== Yod1, Ubiquitin thioesterase Otu1, Drosophila melanogaster ==

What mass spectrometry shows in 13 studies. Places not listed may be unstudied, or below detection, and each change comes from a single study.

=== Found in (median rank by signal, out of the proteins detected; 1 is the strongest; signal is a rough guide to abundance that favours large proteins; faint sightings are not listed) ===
  preblastoderm embryo extract	rank 480 of 2500 (1 study)
  embryo	rank 570 of 1600 (1 study)
  S2R+ cells	rank 1400 of 4200 (1 study)
  prepupa	rank 2000 of 6900 (1 study)
  testis	rank 2000 of 5700 (1 study)
  head	rank 2000 of 5300 (3 studies, 1900 to 2500)
  larva	rank 2200 of 5100 (2 studies, 1400 to 2900)
  flight muscle	rank 1600 of 2200 (1 study)

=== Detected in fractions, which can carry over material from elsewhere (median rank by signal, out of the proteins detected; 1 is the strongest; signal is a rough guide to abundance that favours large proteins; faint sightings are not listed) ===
  L2-4 cells, cytoplasm	rank 880 of 3300 (1 study)

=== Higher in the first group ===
  P. entomophila infection (6 h) vs uninfected, in dissected guts of adult male Drosophila melanogaster: 1.8x (n=5)
  P. entomophila infection (16 h) vs uninfected, in dissected guts of adult male Drosophila melanogaster: 1.7x (n=5)
  P. entomophila infection (16 h) vs uninfected, in dissected guts of adult female Drosophila melanogaster: 2.3x (n=5)
  0 h RPF vs -4 h RPF, in midguts of w1118 Drosophila melanogaster animals: 2.1x (n=4)